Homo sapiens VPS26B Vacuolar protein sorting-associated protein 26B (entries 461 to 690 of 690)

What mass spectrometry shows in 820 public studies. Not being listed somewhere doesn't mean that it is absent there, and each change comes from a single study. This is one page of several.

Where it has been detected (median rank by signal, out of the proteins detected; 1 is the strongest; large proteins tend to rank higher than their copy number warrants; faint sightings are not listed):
jejunal mucosa [rank 3500 of 6400 (1 study)]
OVCAR-8 cells [rank 3600 of 6600 (1 study)]
A549-hACE2 cells [rank 3600 of 6700 (1 study)]
KCNR cells [rank 4100 of 8700 (1 study)]
DU145 cells [rank 3500 of 6200 (2 studies, 3200 to 3800)]
A549 cells (Homo sapiens with Influenza A virus) [rank 4200 of 8800 (2 studies, 3100 to 5200)]
A549 cells [rank 3800 of 7300 (18 studies, middle half 3200 to 4100)]
intestinal organoid monolayers (Homo sapiens with microbial community) [rank 3500 of 6300 (1 study)]
U-87 MG cells [rank 4000 of 7900 (2 studies, 3400 to 4500)]
pancreatic duct-like organoids [rank 3200 of 5200 (2 studies, 2600 to 3800)]
liver spheroids [rank 3500 of 5900 (1 study)]
pluripotent stem cells [rank 3400 of 5600 (1 study)]
dermal microvascular endothelial cells [rank 3700 of 6700 (2 studies, 3200 to 4100)]
carotid atherosclerotic plaque [rank 3000 of 4400 (1 study)]
blastocyst [rank 3400 of 5800 (1 study)]
HEK293 Flp-In cells [rank 4100 of 8400 (1 study)]
giant cell tumor of bone cells [rank 3800 of 7000 (1 study)]
neural progenitor cells [rank 3900 of 7300 (3 studies, 1600 to 4000)]
lung adenocarcinoma cells [rank 3800 of 7100 (2 studies, 3600 to 4000)]
iPSC-derived midbrain progenitor cells [rank 3700 of 6700 (1 study)]
pericytes (Homo sapiens with Human immunodeficiency virus 1 with Severe acute respiratory syndrome coronavirus 2) [rank 3700 of 6500 (1 study)]
kidney tubulointerstitium [rank 3800 of 6800 (1 study)]
naive pluripotent stem cells [rank 3000 of 4300 (1 study)]
H460 cells [rank 3700 of 6500 (1 study)]
proximal tubular epithelial cells [rank 3600 of 6400 (1 study)]
Huh7 cells [rank 3900 of 7500 (8 studies, middle half 3500 to 4500)]
NCI-H929 cells [rank 4200 of 8500 (1 study)]
trophoblast stem cells [rank 3300 of 5200 (2 studies, 2900 to 3700)]
astrocytes [rank 3200 of 4800 (2 studies, 2500 to 3900)]
A431 cells [rank 4100 of 8000 (2 studies, 3600 to 4600)]
oral squamous cell carcinoma [rank 3100 of 4600 (1 study)]
Ramos cells [rank 3800 of 6600 (3 studies, 2700 to 4100)]
HUVEC-CS cells [rank 3600 of 5900 (1 study)]
HPAF-II cells [rank 3300 of 4900 (1 study)]
UM-UC-3 cells [rank 3400 of 5200 (1 study)]
KM12 cells [rank 3900 of 6700 (1 study)]
LM2 cells [rank 4100 of 7400 (1 study)]
IGROV1 cells [rank 3500 of 5200 (1 study)]
pericytes (Homo sapiens with Severe acute respiratory syndrome coronavirus 2) [rank 3900 of 6500 (1 study)]
DAOY cells [rank 4000 of 7000 (1 study)]
bladder cancer cell lines [rank 3400 of 4900 (1 study)]
iPSC-derived macrophages [rank 3500 of 5300 (3 studies, 2300 to 4000)]
ovarian clear cell carcinoma cells [rank 3800 of 6100 (1 study)]
293T cells (Homo sapiens with Severe acute respiratory syndrome coronavirus 2) [rank 4300 of 7600 (1 study)]
Calu-3 cells [rank 4200 of 7400 (2 studies, 3800 to 4600)]
NCI-H660 cells [rank 4800 of 9500 (1 study)]
1321N1 cells [rank 5200 of 11000 (1 study)]
293T cells [rank 4300 of 7600 (1 study)]
vertebra [rank 3800 of 5700 (1 study)]
luminal progenitor cells [rank 3800 of 5800 (1 study)]
A-498 cells [rank 4300 of 7400 (1 study)]
iPSC-derived cardiac cells [rank 4200 of 6800 (1 study)]
jejunal enteroids [rank 4100 of 6700 (1 study)]
Flp-In 293 cells [rank 4400 of 7700 (1 study)]
A549 cells (Homo sapiens with Influenza B virus) [rank 3700 of 5300 (1 study)]
SKOV3-IP1 cells [rank 4000 of 6300 (1 study)]
pelvis bone marrow [rank 3800 of 5500 (1 study)]
MFM223 and MDA-MB-231 cells [rank 4300 of 6900 (1 study)]
interventricular septum [rank 3800 of 5400 (1 study)]
LPS141 cells [rank 4200 of 6600 (1 study)]
astrocytes (Homo sapiens with Severe acute respiratory syndrome coronavirus 2) [rank 3800 of 5600 (1 study)]
SNU-423 cells [rank 4200 of 6600 (1 study)]
MDA-MB-231-LM2 cells [rank 3900 of 5600 (1 study)]
SU.86.86 cells [rank 4700 of 7900 (1 study)]
Huh7 cells (Homo sapiens with MERS coronavirus) [rank 4400 of 6900 (1 study)]
Huh7 cells (Homo sapiens with Severe acute respiratory syndrome coronavirus 2) [rank 4600 of 7600 (1 study)]
embryoid bodies [rank 4500 of 7200 (1 study)]
SaOS-2 cells [rank 4500 of 7000 (1 study)]
EA.hy926 cells [rank 4800 of 7900 (2 studies, 4400 to 5200)]
Hep3B2.1-7 cells [rank 4400 of 6600 (1 study)]
OECM-1 cells [rank 4500 of 6700 (1 study)]
JJN-3 cells [rank 5200 of 8400 (1 study)]
Ishikawa cells [rank 4700 of 6800 (1 study)]
MD55A3 cells [rank 5000 of 7700 (1 study)]
OV81.2 cells [rank 4900 of 7200 (1 study)]
cultured breast cell line [rank 4800 of 6900 (1 study)]
NALM-6 cells [rank 5300 of 8100 (1 study)]
HMy2.C1R cells [rank 5200 of 7700 (1 study)]
MEL202 R625G-DEG cells [rank 5500 of 7900 (1 study)]

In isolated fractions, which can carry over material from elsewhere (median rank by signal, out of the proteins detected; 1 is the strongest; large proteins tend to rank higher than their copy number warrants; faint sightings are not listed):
SW480 cells, culture medium [rank 700 of 5100 (1 study)]
A549 cells, early endosomes (Homo sapiens with Influenza A virus) [rank 1000 of 7400 (1 study)]
LS1034 cells, culture medium [rank 1000 of 5700 (1 study)]
neuroblastoma xenograft, plasma membrane [rank 940 of 4400 (1 study)]
Jurkat cells, extracellular vesicles [rank 940 of 4100 (2 studies, 700 to 1200)]
spinal cord, synaptoneurosomes [rank 1100 of 5500 (1 study)]
SH-SY5Y cells, plasma membrane [rank 1200 of 4600 (1 study)]
cerebral cortex, synaptoneurosomes [rank 1300 of 5400 (1 study)]
angular gyrus, Sarkosyl-soluble fraction [rank 1200 of 4000 (1 study)]
metastatic melanoma tissue, extracellular vesicles [rank 1500 of 6000 (1 study)]
angular gyrus, sarkosyl-insoluble fraction [rank 1700 of 7500 (1 study)]
A549 cells, late endosomes (Homo sapiens with Influenza A virus) [rank 1800 of 7200 (1 study)]
IMR-90 cells, insoluble fraction [rank 1900 of 7300 (1 study)]
foreskin fibroblasts, cytoplasm [rank 1700 of 5900 (1 study)]
engineered vascular tissue, ECM-enriched extract (guanidine) [rank 2400 of 7800 (1 study)]

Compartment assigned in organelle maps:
cytosol, including cytoskeleton [HCC827 cells, U251 cells]
endosome [U2OS cells]

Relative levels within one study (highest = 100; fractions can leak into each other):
HCC1187 cells 100, SK-BR-3 cells 78, HCC1569 cells 68, BT-549 cells 56, down to HCC1954 cells 39
T47D cells 100, MDA-MB-157 cells 53, CAL-51 cells 45, BT-20 cells 40, down to HCC38 cells 26
foreskin fibroblasts 100, embryoid bodies 43, induced pluripotent stem cells 34
KG-1a cells 100, ME-1 cells 94, MV4-11 cells 67, EOL-1 cells 61, down to RS4;11 cells 19
RPMI-7951 cells 100, SK-MEL-1 cells 94, SK-MEL-3 cells 94, A375 cells 86, down to G-361 cells 43
Kasumi-2 cells 100, MHH-CALL-3 cells 84, COG-LL-319h cells 84, COG-LL-402h cells 69, down to P30-OHKUBO cells 21
TT cells 100, COR-L24 cells 78, SU.86.86 cells 30, KYSE-270 cells 11
iPSC-derived endothelial cells 100, HUVEC 69, induced pluripotent stem cells 32
Jurkat cells 100, CAL-33 cells 32, HEK293T cells 30, SK-N-AS cells 27
SNU-182 cells 100, HuH-1 cells 81, HLF cells 81, HLE cells 77, down to Hep3B cells 39
Jurkat cells 100, NCI-H1975 cells 79, BLM cells 62, SK-MEL-147 cells 50, down to A431 cells 22
Panc 10.05 cells 100, AsPC-1 cells 92, PANC-1 cells 62, MIA PaCa-2 cells 38, down to SW1990 cells 18
SNU-182 cells 100, HuH-1 cells 81, HLF cells 80, HLE cells 77, down to PH5CH-LTm cells 31
NCI-H1437 cells culture medium 100, NCI-H1975 cells culture medium 38, NCI-H23 cells culture medium 36

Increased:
human 22Rv1 prostate cancer cells vs human RWPE-1 benign prostate epithelial cells; 22Rv1 prostate cancer cells vs benign RWPE-1 cells, both in MEM: 1.7× (n=3)
human Calu-3 cells; SARS-CoV-2 infection (24 h) vs mock: 1.4× (n=3)
human cerebral organoids derived from stem cells; day 25 vs day 0 of differentiation: 1.5× (n=4)
human cerebral organoids derived from stem cells; day 43 vs day 0 of differentiation: 2.2× (n=4)
human cerebral organoids derived from stem cells; day 70 vs day 0 of differentiation: 3.7× (n=4)
human cerebral organoids derived from stem cells; day 120 vs day 0 of differentiation: 4× (n=4)
cortical neurons differentiated from human induced pluripotent stem cells vs neural progenitor cells differentiated from human induced pluripotent stem cells; neurons vs neural progenitor cells: 2.4× (n=6)
10-week cortical organoids differentiated from human induced pluripotent stem cells vs human induced pluripotent stem cells (UCLiOO017-A-1 line); cortical organoids (IDMA medium) vs undifferentiated iPSCs: 7× (n=3)
10-week cortical organoids differentiated from human induced pluripotent stem cells vs human induced pluripotent stem cells (UCLiOO017-A-1 line); cortical organoids (BrainPhys medium) vs undifferentiated iPSCs: 6.9× (n=3)
human neural stem cells differentiated in culture for 14 days vs human neural stem cells in culture; 14 days of differentiation (PBS) vs undifferentiated: 2.2× (n=3)
human neocortex-derived neuroepithelial stem cell cultures; 60 days of differentiation vs undifferentiated stem cells: 1.5× (n=3)
human neocortex-derived neuroepithelial stem cell cultures; 90 days of differentiation vs undifferentiated stem cells: 2.5× (n=3)
human neocortex-derived neuroepithelial stem cell cultures; 120 days of differentiation vs undifferentiated stem cells: 2× (n=2)
esophageal biopsies from humans; Barrett's esophagus vs normal esophagus: 6.1× (n=5)
human EW-7 Ewing sarcoma cells with doxycycline-inducible EWSR1-FLI1 shRNA; doxycycline-induced EWSR1-FLI1 knockdown vs untreated: 1.6× (n=3)
human HEK293T cells; MLN4924 vs DMSO in cysteine-free medium: 1.8× (n=4)
human induced pluripotent stem cells undergoing hepatogenic differentiation; day 12 of hepatogenic differentiation vs day 0 undifferentiated: 2× (n=4)
human hiPSC-derived Ngn2-induced neurons vs human hiPSCs; Ngn2-induced neurons (18 days) vs hiPSCs: 6.2× (n=2)
H9 human embryonic stem cells differentiating into induced neurons by NGN2 induction; day 1 vs day 0 of neuronal differentiation: 1.8× (n=2)
H9 human embryonic stem cells differentiating into induced neurons by NGN2 induction; day 2 vs day 0 of neuronal differentiation: 2.2× (n=2)
H9 human embryonic stem cells differentiating into induced neurons by NGN2 induction; day 4 vs day 0 of neuronal differentiation: 2.9× (n=2)
H9 human embryonic stem cells differentiating into induced neurons by NGN2 induction; day 6 vs day 0 of neuronal differentiation: 3.2× (n=2); this study has 3 more such comparisons
human iPSC-derived NGN2-induced glial-free excitatory neurons (igNeurons) differentiated from iPSCs; 9 days of differentiation vs undifferentiated iPSCs: 5.1× (n=3)
human iPSC-derived NGN2-induced glial-free excitatory neurons (igNeurons) differentiated from iPSCs; day 15 vs day 9 of differentiation: 1.5× (n=3)
human iPSC-derived NGN2-induced glial-free excitatory neurons (igNeurons) differentiated from iPSCs; day 40 neurons vs undifferentiated iPSCs: 9.7× (n=3)
human iPSC-derived cells carrying doxycycline-inducible NGN2, cultured feeder-free; day 7 of neuronal induction vs undifferentiated iPSCs: 3.5× (n=3)
human iPSC-derived cells carrying doxycycline-inducible NGN2, cultured feeder-free; day 14 of neuronal induction vs undifferentiated iPSCs: 3.4× (n=3)
human iPSC-derived endothelial cells vs human induced pluripotent stem cells; iPSC-derived endothelial cells (day 21) vs undifferentiated iPSCs: 2.9× (n=3)
human induced pluripotent stem cells differentiated into keratinocytes in culture; day 17 of differentiation vs day 0: 2× (n=5)
human KOLF2.1J iPSCs differentiated into neurons in culture; day 7 of neuronal differentiation vs undifferentiated iPSCs: 1.8× (n=5)
human KOLF2.1J iPSCs differentiated into neurons in culture; day 10 of neuronal differentiation vs undifferentiated iPSCs: 3× (n=5)
human KOLF2.1J iPSCs differentiated into neurons in culture; day 14 of neuronal differentiation vs undifferentiated iPSCs: 3.6× (n=5)
human KOLF2.1J iPSCs differentiated into neurons in culture; day 21 of neuronal differentiation vs undifferentiated iPSCs: 3.9× (n=5)
human KOLF2.1J iPSCs differentiated into neurons in culture; day 28 of neuronal differentiation vs undifferentiated iPSCs: 4.3× (n=5)
human Ff-I01 iPSCs differentiated into hepatocyte-like cells in 2D culture; day 21 of differentiation vs day 0 iPSCs: 1.6× (n=3)
fresh-frozen tumour tissue from patients with liver or bile duct cancers; hepatocellular carcinoma vs intrahepatic cholangiocarcinoma on normal liver: 4.1× (n=6)
human LNCaP prostate cancer cells vs human RWPE-1 benign prostate epithelial cells; LNCaP prostate cancer cells vs benign RWPE-1 cells, both in MEM: 1.8× (n=3)
human LNCaP cells grown in charcoal-stripped serum medium; 10 nM R1881 vs ethanol vehicle: 2.4× (n=3)
human LUHMES cells differentiated towards neurons in culture; day 15 of differentiation vs day 0, wild type: 2.7× (n=3)
human MDA-MB-231 breast cancer cells; palbociclib (7 days) vs DMSO, in serum-containing medium: 1.5× (n=2)
human MDA-MB-231 breast cancer cells; palbociclib (7 days) vs DMSO, serum-free medium for the last 24 h: 1.5× (n=3)
serum-free culture medium of human MDA-MB-231 breast cancer cells; palbociclib (7 days) vs DMSO: 1.7× (n=3)
human MHH-ES-1 Ewing sarcoma cells with doxycycline-inducible EWSR1-FLI1 shRNA; doxycycline-induced EWSR1-FLI1 knockdown vs untreated: 2.9× (n=3)
iPSC-derived neural stem cells from human donors; 3D neurosphere culture vs 2D monolayer culture: 1.4× (n=5)
3D neural stem cell spheroids derived from human SBAD2 iPSCs by neural induction vs human SBAD2 induced pluripotent stem cells; day 21 neural stem cells vs day 0 iPSCs: 1.8× (n=5)
formalin-fixed paraffin-embedded pancreas tissue from people; acinar cell carcinoma vs normal: 2.6× (n=9)
formalin-fixed paraffin-embedded pancreas tissue from people; pancreatic ductal adenocarcinoma vs normal: 2.5× (n=9)
human PC3 prostate cancer cells vs human RWPE-1 benign prostate epithelial cells; PC3 prostate cancer cells vs benign RWPE-1 cells, both in MEM: 1.8× (n=3)
human ReNcell neural stem cells differentiated into neurons; day 3 vs day 0 of neuronal induction, 2D culture: 1.4× (n=2)
human ReNcell neural stem cells differentiated into neurons; day 8 vs day 0 of neuronal induction, 2D culture: 1.7× (n=2)
human ReNcell neural stem cells differentiated into neurons; day 18 vs day 0 of neuronal induction, 2D culture: 1.6× (n=2)
human SH-SY5Y neuroblastoma cells; retinoic acid (7 days) vs vehicle: quantified only in RA 7 d (n=3)
PMA-differentiated human THP-1 macrophages; MVA infection with cytosine arabinoside (12 h) vs mock-infected (12 h): 1.3× (n=2)

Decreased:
BRAF-inhibitor-resistant human A375R melanoma cells selected with PLX4032 vs human A375 melanoma cells; BRAF-inhibitor-resistant A375R vs parental A375, both DMSO-treated: 1.5× (n=4)
primary B cells isolated from human peripheral blood and cultured; EBV infection (2 days) vs uninfected: 1.7× (n=3)
primary B cells isolated from human peripheral blood and cultured; EBV infection (4 days) vs uninfected: 2.1× (n=3)
primary B cells isolated from human peripheral blood and cultured; EBV infection (7 days) vs uninfected: 1.6× (n=3)
purified blood neutrophil granulocytes from humans; chronic granulomatous disease vs healthy: 1.5× (n=5)
frontal cortex tissue homogenates from human donors; cerebral amyloid angiopathy vs non-demented controls (Braak 0-3): 1.5× (n=5)
lysosomes purified from human HEK293T cells; LYSET knockout vs wild type: 2× (n=3)
human induced pluripotent stem cells 201B7 vs human dermal fibroblasts HDF1388 in culture; iPSC 201B7 vs parental dermal fibroblasts: 4.9× (n=3)
human SH-SY5Y neuroblastoma cells; retinoic acid in 10% FBS for 6 days vs undifferentiated: 1.7× (n=3)
human SH-SY5Y neuroblastoma cells; retinoic acid then retinoic acid plus TPA in 10% FBS for 6 days vs undifferentiated: 1.6× (n=3)
human SH-SY5Y neuroblastoma cells; retinoic acid in 3% FBS for 6 days vs undifferentiated: 1.5× (n=3)
in vitro stimulated primary human T cells; chronic vs acute stimulation at day 6: 1.7× (n=3)
chromatin fraction of human U2OS cells; H2O2 (60 min) vs untreated: 1.7× (n=4)
human UM-Chor1 chordoma cells expressing Cas9; TBXT-inhibiting DARPin D4 vs control DARPin E3_5, both with non-targeting sgRNA: 1.6× (n=3)
human UM-Chor1 chordoma cells expressing Cas9; TBXT-inhibiting DARPin D4 vs control DARPin E3_5, both with IGFBP3 knockout: 1.7× (n=3)

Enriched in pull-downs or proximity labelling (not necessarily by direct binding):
NeutrAvidin pull-downs of biotinylated proteins from human HEK293T cells expressing mitochondria-targeted BioID2 fusions; active ARL5B (Q70L) bait vs BioID2 alone: 2.4× (n=3)
streptavidin pull-downs of APEX2-biotinylated proteins from human HEK293T cells; endosome APEX2 (2xFYVE) vs cytosolic APEX2 (NES): 2.2× (n=3)
streptavidin pull-downs of APEX2-biotinylated proteins from human HEK293T cells; lysosomal APEX2 (LAMP1) vs cytosolic APEX2 (NES): 3× (n=3)
streptavidin pull-downs of APEX2-biotinylated proteins from human HEK293T cells; late endosome/lysosome APEX2 (LAMTOR1) vs cytosolic APEX2 (NES): 2× (n=3)

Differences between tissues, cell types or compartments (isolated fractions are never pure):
Homo sapiens A549 cells; late vs early endosomes, infected without amphotericin B: 2.1× lower (n=3)
extracellular vesicles isolated by density gradient from postmortem brain tissue of individuals with Alzheimer's disease; density fraction 4 (endo-lysosomal-enriched EVs) vs fraction 1 (plasma membrane-enriched EVs): 1.5× higher (n=8)
Homo sapiens CD4+ T cells; nucleus vs cytosol, resting cells: 3.9× lower (n=3)
Homo sapiens CD4+ T cells; membrane/organelle fraction vs cytosol, resting cells: 2.1× lower (n=3)
cortical brain tissue of healthy adult humans; isolated cerebral vessels vs bulk cortical tissue: 2.2× lower (n=4)
microdissected layers of human developing neocortex; cortical plate vs ventricular zone: 2.7× higher (n=4, technical repeats)
Homo sapiens; fibroblasts vs iPSCs: 2.9× higher (n=3)
Homo sapiens; foreskin fibroblasts vs H9 embryonic stem cells: 1.4× higher (n=3)
Homo sapiens; foreskin fibroblasts vs HS980 embryonic stem cells: 1.6× higher (n=3)
Homo sapiens; HLE cells vs PH5CH hepatocytes: 1.8× higher (n=3)
Homo sapiens; HUVECs vs iPSCs: 2.1× higher (n=3)
human neural stem cells; nucleus vs whole cell input: 1.5× lower (n=4)
human neural stem cells; nucleus vs cytosol: 1.8× lower (n=4)
Homo sapiens; hSYN1::dTomato+ neurons vs SOX2::EGFP+ progenitors at day 40: 1.6× higher (n=3)
Homo sapiens; hSYN1::dTomato+ neurons vs SOX2::EGFP+ progenitors at day 60: 1.8× higher (n=3)
Homo sapiens; hSYN1::dTomato+ neurons vs SOX2::EGFP+ progenitors at day 90: 1.7× higher (n=3)
Homo sapiens; hSYN1::dTomato+ neurons vs SOX2::EGFP+ progenitors at day 120: 1.5× higher (n=3)
Homo sapiens; islets vs exocrine tissue, non-pregnant: 2× higher (n=6)
laser-microdissected formalin-fixed post-mortem human brain tissue; white matter vs cortex in control brain: 2× lower (n=3)

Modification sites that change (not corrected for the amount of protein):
S302 phosphorylation (Q4G0F5): washed blood platelets from healthy adult volunteers; CRP-XL (10 µg/ml, 5 min) vs resting: 2× higher (n=5)
S302 phosphorylation (Q4G0F5): human cardiac myocytes (HCM) in culture; 10% serum (10 min) vs untreated: 3.9× higher (n=4)
S302 phosphorylation (Q4G0F5): human DLD-1 cells; 10% serum (10 min) vs untreated: 2.3× higher (n=4)
S302 phosphorylation (Q4G0F5): human HaCaT cells; 10% serum (10 min) vs untreated: 1.7× higher (n=4)
S302 phosphorylation (Q4G0F5): human HCT116 cells; Salmonella infection (30 min) vs uninfected: 3.2× higher (n=3)
S302 phosphorylation (Q4G0F5): human HCT116 cells; Salmonella infection (2 h) vs uninfected: 1.9× higher (n=3)
S302 phosphorylation (Q4G0F5): human HCT116 cells; Salmonella infection for 2 h vs 30 min: 1.7× lower (n=3)
S302 phosphorylation (Q4G0F5): human ML-1 cells; 10% serum (10 min) vs untreated: 3.2× higher (n=4)
S302 phosphorylation (Q4G0F5): human skin-derived mast cells cultured from skin; SCF (8 min) vs untreated: quantified only in SCF 8 min (n=3)
S302 phosphorylation (Q4G0F5): human skin-derived mast cells cultured from skin; SCF (30 min) vs untreated: quantified only in SCF 30 min (n=3)
S302 phosphorylation (Q4G0F5): human skin-derived mast cells cultured from foreskin tissue; SCF (8 min) vs untreated: quantified only in SCF 8 min (n=3)
S302 phosphorylation (Q4G0F5): human skin-derived mast cells cultured from foreskin tissue; SCF (30 min) vs untreated: quantified only in SCF 30 min (n=3)
S304 phosphorylation (Q4G0F5): washed blood platelets from healthy adult volunteers; CRP-XL (10 µg/ml, 5 min) vs resting: 2.7× higher (n=5)
S304 phosphorylation (Q4G0F5): human cardiac myocytes (HCM) in culture; 10% serum (10 min) vs untreated: 3.7× higher (n=4)
S304 phosphorylation (Q4G0F5): human DLD-1 cells; 10% serum (10 min) vs untreated: 1.9× higher (n=4)
S304 phosphorylation (Q4G0F5): human HCT116 cells; Salmonella infection (30 min) vs uninfected: 3.4× higher (n=3)
S304 phosphorylation (Q4G0F5): human HCT116 cells; Salmonella infection (2 h) vs uninfected: 1.8× higher (n=3)
S304 phosphorylation (Q4G0F5): human HCT116 cells; Salmonella infection for 2 h vs 30 min: 1.7× lower (n=3)
S304 phosphorylation (Q4G0F5): human Jurkat T cells; activation for 15 min vs unstimulated: 3.3× higher (n=3)
S304 phosphorylation (Q4G0F5): human Jurkat T cells; activation for 6 h vs unstimulated: 2.3× higher (n=3)
S304 phosphorylation (Q4G0F5): human MCF7 breast cancer cells; tamoxifen-resistant (TAMR) vs parental, both serum-starved and unstimulated: 34× higher (n=3)
S304 phosphorylation (Q4G0F5): human MIA PaCa-2 cells; 10% serum (10 min) vs untreated: 1.9× higher (n=4)
S304 phosphorylation (Q4G0F5): differentiated human SGBS adipocytes at day 12; 2 µM rosiglitazone vs solvent control: 3.3× higher (n=4)
S319 phosphorylation (Q4G0F5): human HaCaT cells; 10% serum (10 min) vs untreated: 11× higher (n=4)
S327 phosphorylation (Q4G0F5): human cardiac myocytes (HCM) in culture; 10% serum (10 min) vs untreated: 3.3× higher (n=4)
S327 phosphorylation (Q4G0F5): human ML-1 cells; 10% serum (10 min) vs untreated: 2.7× higher (n=4)
T325 phosphorylation (Q4G0F5): human DLD-1 cells; 10% serum (10 min) vs untreated: 1.9× higher (n=4)
T325 phosphorylation (Q4G0F5): human HaCaT cells; 10% serum (10 min) vs untreated: 1.9× higher (n=4)
T325 phosphorylation (Q4G0F5): human ML-1 cells; 10% serum (10 min) vs untreated: 2.6× higher (n=4)